Aak1 (AP2-associated protein kinase 1 isoform X2) in Mesocricetus auratus [A0A3Q0CRT0]

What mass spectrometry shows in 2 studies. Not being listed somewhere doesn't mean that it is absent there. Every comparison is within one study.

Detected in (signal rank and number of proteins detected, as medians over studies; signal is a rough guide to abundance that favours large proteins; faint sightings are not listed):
  inferior colliculus | #590 of 5000 (1 study)
  BHK-21 cells | #3200 of 7000 (1 study)

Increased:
  4 °C cold exposure vs 37 °C, in hamster BHK-21 fibroblast cells: 1.4-fold (n=4)